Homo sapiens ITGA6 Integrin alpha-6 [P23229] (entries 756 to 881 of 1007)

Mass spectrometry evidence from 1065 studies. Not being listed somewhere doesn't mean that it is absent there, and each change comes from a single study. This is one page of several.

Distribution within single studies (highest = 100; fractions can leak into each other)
Huh-6 cells 100, Huh7 cells 87, SNU-387 cells 63, HLF cells 38, down to PLC/PRF/5 cells 2
GIN8 cells 100, astrocytes 89, GIN31 cells 29, GIN28 cells 15
GIN8 cells membranes 100, astrocytes membranes 82, GIN28 cells membranes 30, GIN31 cells membranes 16
ES-2 cells 100, SK-OV-3 cells 53, IGROV1 cells 19, NIH:OVCAR-3 cells 13, down to JHOC-5 cells 11
fractions of DiFi cells: extracellular vesicles 100, heavy extracellular vesicles 28, non-vesicular fraction 5
MCF-12F cells mitochondria 100, MDA-MB-231 cells mitochondria 18, T47D cells mitochondria 3
MCF10A cells 100, MDA-MB-231 cells 28, BT-549 cells 1
fractions of HEK293T cells: REEP5-positive ER membrane vesicles 100, microsomes 53, whole 22
fractions of MDA-MB-231 cells: large extracellular vesicles 100, small extracellular vesicles 66, motile vesicles 56, blebbisomes 48

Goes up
human acute myeloid leukaemia cells; TGS1 knockdown vs control shRNA: 1.9× (n=3)
extracellular vesicles isolated from human amniotic fluid; term vs second trimester gestation: 3.7× (n=6)
blood plasma of adult humans depleted of 14 abundant proteins; dilated cardiomyopathy vs healthy controls: 1.6× (n=25)
plasma-derived extracellular vesicles from patients with visceral leishmaniasis; 3 months after liposomal amphotericin B treatment vs active disease before treatment: 2.2× (n=3, technical repeats)
human Caco-2 cells; TNFa-mix vs untreated: 3.4× (n=6)
human CD4+ T cells infected in vitro with wild-type HIV-1; tazemetostat vs DMSO, wild-type HIV-1 infection: 1.7× (n=6)
human CHLA-10 Ewing sarcoma cells with doxycycline-inducible EWSR1-FLI1 shRNA; doxycycline-induced EWSR1-FLI1 knockdown vs untreated: 1.7× (n=3)
extracellular matrix purified from cultured human dermal fibroblasts with inducible shRNA, treated with sorbitol; doxycycline-induced anti-PRSS35 shRNA vs anti-PRSS35 shRNA without doxycycline (DMSO): 1.6× (n=3)
human neocortex-derived neuroepithelial stem cell cultures; 60 days of differentiation vs undifferentiated stem cells: 2.8× (n=3)
human neocortex-derived neuroepithelial stem cell cultures; 90 days of differentiation vs undifferentiated stem cells: 3.9× (n=3)
human neocortex-derived neuroepithelial stem cell cultures; 120 days of differentiation vs undifferentiated stem cells: 2.8× (n=2)
adipocytes differentiated in culture from stromal vascular fraction cells of human subcutaneous adipose tissue; rosiglitazone vs solvent control: 3.4× (n=7)
primary normal human epidermal keratinocytes (NHEK) expanded in culture; UVA irradiation (7 days) vs unirradiated: 3× (n=3)
esophageal biopsies from humans; Barrett's esophagus vs normal esophagus: 4.8× (n=5)
human HaCaT keratinocyte cell line; conditioned medium from UVA-irradiated NHEK vs from non-irradiated NHEK: 1.6× (n=7)
human Hap1 cells; chloroquine vs untreated, both DDI2 knockout: 1.4× (n=2)
3D spheroids of primary human hepatocytes; serum-free substitute vs fetal bovine serum at seeding, 1 week culture: 1.6× (n=4)
human HT29 colorectal cancer cells; PHD2 and GSTP1 double knockout vs control: 1.9× (n=3)
human induced pluripotent stem cells 201B7 vs human dermal fibroblasts HDF1388 in culture; iPSC 201B7 vs parental dermal fibroblasts: 1.6× (n=3)
infrarenal abdominal aorta tissue from human adults; aneurysm tissue without thrombus vs control aorta: 8.5× (n=5)
human induced pluripotent stem cells differentiated into keratinocytes in culture; day 17 of differentiation vs day 0: 1.5× (n=5)
human induced pluripotent stem cells differentiated into keratinocytes in culture; passage 0 vs day 17 of differentiation: 6.2× (n=5)
human JMSU1 bladder cancer cells; erdafitinib-resistant vs parental: 2.1× (n=3)
human K029A melanoma cells; pitavastatin (24 h) vs DMSO: 1.4× (n=3)
human K029A melanoma cells; pitavastatin (24 h) vs DMSO, in BRAF-inhibitor resistant cells: 1.7× (n=3)
human K029A melanoma cells; chronic BRAF-inhibitor resistant vs parental, both DMSO-treated: 2.2× (n=3)
chronically BRAF-inhibitor adapted human K029A melanoma cells; pitavastatin (24 h) vs DMSO, in LacZ-expressing cells: 1.4× (n=3)
human KASUMI-2 acute lymphoblastic leukemia cells; triciribine (24 h) vs DMSO (24 h): 1.7× (n=4)
formalin-fixed paraffin-embedded kidney explant tissue from humans; diabetic kidney disease vs non-diseased kidney: 1.6× (n=5)
liver tissue from patients with hepatocellular carcinoma; hepatocellular carcinoma tumor vs adjacent non-tumor tissue: 5.6× (n=124)
liver tissue of hepatocellular carcinoma patients; hepatocellular carcinoma tumor vs matched adjacent non-tumor tissue: 3.4× (n=8)
immune cell-depleted cell pellets (tumor, hepatocyte and stromal cells) from liver tissue of patients with hepatocellular carcinoma; hepatocellular carcinoma tumor vs adjacent non-tumorous liver: 8.6× (n=29)
RIPA-soluble protein fraction of human liver tissue; alcohol-related cirrhosis vs healthy liver: quantified only in Cirrhosis (n=11)
membrane proteins from human lung adenocarcinoma cell lines; CL1-5 cell line vs CL1-0 cell line: 8.2× (n=3)
early-stage non-small cell lung cancer tumours; squamous cell carcinoma vs adenocarcinoma: 2× (n=32)
primary non-small cell lung tumours from patients; squamous cell carcinoma vs adenocarcinoma: 3.8× (n=24)
human MCF7 breast cancer cells; long-term estrogen-deprived (LTED) cells in their own estrogen-free medium vs parental cells in normal medium: 1.7× (n=3)
human MO3.13 oligodendroglial cell line; PMA (96 h) vs untreated: 3.4× (n=3)
human MO3.13 oligodendroglial cell line; PMA vs untreated: 2.4× (n=3)
monocyte-derived myeloid cells from healthy human blood donors; CAF-induced MDSC vs immature dendritic cells: quantified only in CAF-induced MDSC (n=3)
immortalized human skeletal muscle cells (7304.1 line) in differentiation medium vs immortalized human skeletal muscle cells (7304.1 line) in proliferation medium; differentiation medium vs proliferation medium: 1.7× (n=3)
primary human myotubes differentiated in culture from skeletal muscle myoblasts in serum-free medium; day 10 vs day 1 of differentiation, without IGF1: 3.2× (n=4)
primary human myotubes differentiated in culture from skeletal muscle myoblasts in serum-free medium; day 10 vs day 1 of differentiation, with IGF1: 2.2× (n=4)
human OCI-Ly18 diffuse large B cell lymphoma cells; EZH2 inhibitor vs DMSO: 1.8× (n=4)
human OCI-Ly18 diffuse large B cell lymphoma cells; DOT1L inhibitor plus EZH2 inhibitor vs DMSO: 2.4× (n=4)
formalin-fixed paraffin-embedded pancreas tissue from people; pancreatic ductal adenocarcinoma vs normal: 2× (n=9)
human RD embryonal rhabdomyosarcoma cells; STAU1 knockdown vs control: 2× (n=3)
human ReNcell neural stem cells differentiated into neurons; day 3 vs day 0 of neuronal induction, 3D culture: 2× (n=2)
human ReNcell neural stem cells differentiated into neurons; day 8 vs day 0 of neuronal induction, 3D culture: 2.5× (n=2)
human ReNcell neural stem cells differentiated into neurons; day 18 vs day 0 of neuronal induction, 3D culture: 3× (n=2)
proteinase K-resistant amyloid-enriched pellet from human RT4 bladder cancer cells; formic acid vs water resuspension of the pellet: 6.5× (n=3)
human SEM B-cell acute lymphoblastic leukemia cells carrying an auxin-inducible degron on CTCF; CTCF degradation by IAA (48 h) vs untreated: 1.8× (n=3)
in vitro differentiated human SGBS adipocytes; rosiglitazone vs DMSO (4 days): 1.7× (n=4)
in vitro differentiated human SGBS adipocytes; 10 µM TBBPS vs DMSO (4 days): 1.7× (n=4)
in vitro differentiated human SGBS adipocytes; rosiglitazone vs DMSO (8 days): 1.9× (n=3)
in vitro differentiated human SGBS adipocytes; 10 µM TBBPS vs DMSO (8 days): 2× (n=4)
in vitro differentiated human SGBS adipocytes; 10 µM TCBPS vs DMSO (8 days): 1.7× (n=4)
human SH-SY5Y neuroblastoma cells; differentiated vs undifferentiated, wild type: 2.1× (n=3)
human SH-SY5Y neuroblastoma cells; heterozygous USP7 knockout vs wild type, differentiated: 2.1× (n=3)
human SH-SY5Y neuroblastoma cells; FT671 vs DMSO, undifferentiated: quantified only in Undiff FT671 (n=3)
human SU-DHL-6 diffuse large B cell lymphoma cells; DOT1L inhibitor vs DMSO: 1.6× (n=4)
human SU-DHL-6 diffuse large B cell lymphoma cells; EZH2 inhibitor vs DMSO: 3× (n=4)
human SU-DHL-6 diffuse large B cell lymphoma cells; DOT1L inhibitor plus EZH2 inhibitor vs DMSO: 3.9× (n=4)
human SUM159 breast cancer cells; MZ1-resistant vs parental: 2× (n=4)
laser-microdissected grey matter of temporal cortex from human post-mortem brain; semantic dementia vs non-demented controls: 2× (n=22)
PMA-differentiated human THP-1 macrophages; MVA infection (12 h) vs mock-infected (12 h): 1.4× (n=2)
PMA-differentiated human THP-1 macrophages; MVA infection with cytosine arabinoside (12 h) vs mock-infected (12 h): 1.4× (n=2)
PMA-differentiated human THP-1 macrophages vs human THP-1 cells; PMA-differentiated M0 macrophages vs undifferentiated THP-1 monocytes: quantified only in M0 (n=3)
human U1 promonocytic cells latently infected with HIV-1; prostratin vs untreated: 2.1× (n=3)
human U251 glioblastoma cells; 10 µM L41 (72 h) vs untreated: 2.1× (n=3)
human U-2 OS osteosarcoma cells; CPSF6 knockdown vs non-silencing control, both at 39 °C: 1.7× (n=4)
human U-2 OS osteosarcoma cells; IFN-γ (24 h) vs untreated control at 24 h: 2.6× (n=3)
human umbilical vein endothelial cells (HUVEC) cultured under flow or static conditions; laminar vs oscillatory shear stress: 1.7× (n=4)
human UM-Chor1 chordoma cells expressing Cas9; TBXT-inhibiting DARPin D4 vs control DARPin E3_5, both with non-targeting sgRNA: 1.6× (n=3)

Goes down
human 22Rv1 prostate cancer cells vs human RWPE-1 benign prostate epithelial cells; 22Rv1 prostate cancer cells vs benign RWPE-1 cells, both in MEM: 29× (n=3)
human A1847 ovarian cancer cells; dBET6-resistant vs parental: 1.8× (n=4)
human A1847 ovarian cancer cells; thalidomide-degrader-resistant vs parental: 2.9× (n=4)
human A375 melanoma cells; tunicamycin vs untreated, in parental cells: 4.5× (n=3, technical repeats)
human A375 melanoma cells; 6-thioguanine vs untreated, in parental cells: 6.5× (n=3, technical repeats)
BRAF-inhibitor-resistant human A375R melanoma cells selected with PLX4032; CR-1-31-B (10 nM, 36 h) vs DMSO: 1.6× (n=4)
adrenal gland tissue from children; adrenocortical tumour vs normal adrenal tissue: 2.5× (n=32)
concentrated conditioned medium of human bone marrow-derived multipotent stromal cells cultured in serum-free medium; IFN-gamma vs untreated: quantified only in untreated (n=4)
surgically resected breast tissue from patients with triple-negative breast cancer; triple-negative breast tumor vs matched adjacent non-tumor tissue: 4× (n=9)
laser-capture microdissected lobular epithelium and peri-lobular stroma from breast tissue of premenopausal women; ulipristal acetate (12 weeks) vs before treatment: 1.7× (n=4)
human BT-549 breast cancer cells vs human MCF-10A breast epithelial cells; BT-549 triple-negative breast cancer cells vs non-tumorigenic MCF-10A cells: 65× (n=9)
human Calu-3 cells; SARS-CoV-2 infection (24 h) vs mock: 1.5× (n=3)
human cerebral organoids derived from stem cells; day 43 vs day 0 of differentiation: 1.6× (n=4)
human cerebral organoids derived from stem cells; day 70 vs day 0 of differentiation: 1.9× (n=4)
human cerebral organoids derived from stem cells; day 120 vs day 0 of differentiation: 2× (n=4)
colorectal carcinoma tissue vs colorectal adenoma tissue; colorectal cancer vs adenoma: 1.9× (n=30)
10-week cortical organoids differentiated from human induced pluripotent stem cells vs human induced pluripotent stem cells (UCLiOO017-A-1 line); cortical organoids (IDMA medium) vs undifferentiated iPSCs: 16× (n=3)
10-week cortical organoids differentiated from human induced pluripotent stem cells vs human induced pluripotent stem cells (UCLiOO017-A-1 line); cortical organoids (BrainPhys medium) vs undifferentiated iPSCs: 7.9× (n=3)
cultured human cells (FamC set); Torin plus ATR inhibitor vs Torin alone: 1.5× (n=4)
cultured human cells (FamB set); Torin plus ATR inhibitor vs Torin alone: 1.4× (n=4)
human cultured cells; cysteine vs untreated: 1.5× (n=3)
normal human dermal fibroblasts cultured in vitro; conversion into adipocyte-like cells vs non-converted fibroblasts: quantified only in Fibroblasts (n=6)
embryoid bodies differentiated from human hi12 iPSCs vs human hi12 induced pluripotent stem cells; embryoid bodies vs iPSCs: 1.8× (n=3)
embryoid bodies differentiated from human H9 embryonic stem cells vs human H9 embryonic stem cells; embryoid body differentiation vs undifferentiated stem cells: 1.4× (n=3)
human H1688 small cell lung cancer cells stably expressing ZsGreen; ADAM12S overexpression vs ZsGreen control: 1.9× (n=3)
human HaCaT keratinocytes; high-irradiance red light vs dark control: 2× (n=4)
human HCC827 lung adenocarcinoma cells; gefitinib-resistant HCC827/GR vs parental HCC827: 2× (n=3)
human HCCLM3 hepatocellular carcinoma cells; TGFB1 (10 ng/mL, 48 h) vs untreated: 1.5× (n=3)
human HCT116 colorectal cancer cells; BRG1 knockout after 8 months vs early time point: 1.7× (n=2)
mitochondria isolated from human HEK293 cells; YME1L siRNA vs control siRNA, in wild type: 1.8× (n=3)
human HEK293 wild-type cells; hypoxia (1% O2, 1 week) vs normoxia (21% O2): 3.2× (n=3)
human HEK293T cells; NDUFS2 knockout vs wild type: 1.6× (n=3)
human HEK293T cells; miR-34a vs negative control siRNA: 1.6× (n=5)
human HEK293T cells; abasic-modified miR-34a vs negative control siRNA: 1.6× (n=5)
human HEK293T cells; MLN4924 vs DMSO in cysteine-free medium: 1.6× (n=4)
human Hep3B hepatoma cells with endogenous PNPLA3 (HiBiT-tagged); PNPLA3-I148M vs wild-type PNPLA3: 1.3× (n=8)
human HFFF-TERT fibroblasts, cell-surface glycoprotein enrichment; vaccinia virus infection (18 h) vs mock: 1.3× (n=2)
human HT-1080 fibrosarcoma cells; miR-940 overexpression vs control pre-miR transfection: 2× (n=4)
human HT-1080 fibrosarcoma cells; elesclomol with CuCl2 vs vehicle (DMSO): 1.5× (n=3)
human HT-1080 cells; PSTK knockout vs wild type: 2× (n=5)
human HT-1080 cells; PSTK knockout vs wild type, both treated with BSO: 2× (n=5)
human hTERT RPE-1 retinal pigment epithelial cells; ionizing radiation-induced senescence vs proliferating cells: 3.2× (n=4)
proliferative early-passage human IMR90 lung fibroblasts; Inflachromene (5 days) vs untreated: 2.7× (n=3)